cct4 – T-complex protein 1 subunit delta in Danio rerio [Q6PH46]

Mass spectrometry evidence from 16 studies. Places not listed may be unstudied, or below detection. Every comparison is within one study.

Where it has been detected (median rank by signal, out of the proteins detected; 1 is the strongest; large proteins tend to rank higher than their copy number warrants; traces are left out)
• PAC2 cells; rank 190 of 6400 (1 study)
• sperm; rank 160 of 4700 (1 study)
• embryo; rank 160 of 1500 (3 studies, 96 to 240)
• larva; rank 160 of 1300 (1 study)
• larval trunk; rank 380 of 5700 (1 study)
• atrium; rank 450 of 5300 (1 study)
• ventricle; rank 490 of 5000 (1 study)
• testis; rank 300 of 1100 (1 study)
• liver; rank 740 of 5200 (1 study)
• endothelial cells; rank 460 of 2000 (1 study)
• eye; rank 650 of 2700 (1 study)
• heart atrium; rank 380 of 830 (1 study)
• gastrointestinal tract; rank 700 of 1700 (1 study)
• heart; rank 740 of 1200 (1 study)

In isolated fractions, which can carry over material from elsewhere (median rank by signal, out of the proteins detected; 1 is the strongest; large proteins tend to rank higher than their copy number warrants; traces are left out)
• lens, cortex; rank 400 of 1600 (1 study)
• lens, nucleus; rank 430 of 1500 (1 study)